**yfbU (UPF0304 protein YfbU), Escherichia coli**

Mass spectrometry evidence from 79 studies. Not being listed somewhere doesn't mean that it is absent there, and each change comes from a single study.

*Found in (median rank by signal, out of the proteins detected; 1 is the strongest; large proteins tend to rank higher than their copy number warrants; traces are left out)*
* cultured cells (Escherichia coli with Eggerthella lenta) — #200 of 1300 (1 study)
* cultured cells (Escherichia coli with Escherichia phage hildybeyeler) — #420 of 2400 (1 study)
* cultured cells — #340 of 1600 (69 studies, middle half 240 to 410)
* cultured cells (Escherichia coli with Piromyces finnis) — #350 of 1600 (1 study)
* cultured cells (Escherichia coli with Escherichia virus T7) — #480 of 2700 (1 study)
* adhered cells — #400 of 1000 (1 study)
* biofilm — #860 of 2100 (2 studies, 670 to 1000)
* SNU-C5 cells (Homo sapiens with Escherichia coli) — #4900 of 9100 (1 study)

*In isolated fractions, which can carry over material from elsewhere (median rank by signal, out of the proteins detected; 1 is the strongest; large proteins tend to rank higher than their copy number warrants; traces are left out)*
* cultured cells, soluble fraction — #170 of 2100 (1 study)
* cultured cells, soluble high molecular weight fraction — #230 of 1800 (1 study)
* cultured cells, Tris-soluble fraction — #190 of 830 (1 study)
* cultured cells, insoluble fraction — #300 of 1900 (3 studies, 270 to 390)
* cultured cells, protein aggregates — #650 of 2400 (1 study)

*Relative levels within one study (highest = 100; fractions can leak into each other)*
* fractions of cultured cells: Tris-soluble fraction 100

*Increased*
* rpoB H526Y mutant vs wild type — Escherichia coli MG1655 cultures grown to mid-log phase — 1.6-fold (n=3)
* early stationary phase vs exponential phase — Escherichia coli K-12 DH5α cells grown in M9LB medium — 1.4-fold (n=3)
* EPEC-0 infection (2 h) vs uninfected — human SNU-C5 colorectal cancer cells — 4.3-fold (n=2)
* EPEC-1 infection (2 h) vs uninfected — human SNU-C5 colorectal cancer cells — 19-fold (n=2)
* EPEC-2 infection (2 h) vs uninfected — human SNU-C5 colorectal cancer cells — 17-fold (n=2)
* EPEC-1 TirAA infection (2 h) vs uninfected — human SNU-C5 colorectal cancer cells — 23-fold (n=2)

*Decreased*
* human serum vs RPMI medium, 2 h — Escherichia coli clinical strain MS14387 cells — 1.6-fold (n=6)
* aerobic vs anaerobic growth, wild type — uropathogenic Escherichia coli CFT073 cells grown in MOPS glucose minimal medium — 2.5-fold (n=3)
* aerobic vs anaerobic growth, wild type — Escherichia coli K-12 MG1655 cells grown in MOPS glucose minimal medium — 2.8-fold (n=3)
* nitroxoline-resistant mutant M10 vs wild type — Escherichia coli ATCC 25922 grown to early stationary phase in Mueller-Hinton broth — 1.8-fold (n=4)
* tusA deletion vs wild type — Escherichia coli BW25113 cells grown anaerobically in LB with nitrate — 1.8-fold (n=3)
* mnmA deletion vs wild type — Escherichia coli BW25113 cells grown anaerobically in LB with nitrate — 1.8-fold (n=3)

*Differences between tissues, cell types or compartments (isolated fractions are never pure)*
* Tris/Triton X-100-soluble fraction vs Tris-soluble fraction — Escherichia coli K-12 MG1655 cells grown in LB to early stationary phase — quantified only in Tris-soluble (n=3)